Danio rerio dhdhl – dihydrodiol dehydrogenase (dimeric), like

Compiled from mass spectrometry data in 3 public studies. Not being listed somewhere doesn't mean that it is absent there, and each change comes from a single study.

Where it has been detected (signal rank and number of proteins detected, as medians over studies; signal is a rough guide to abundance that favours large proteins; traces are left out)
- embryo	#1200 of 7700 (1 study)
- larval trunk	#2600 of 6800 (1 study)
- ventricle	#2800 of 5000 (1 study)
- atrium	#3200 of 5300 (1 study)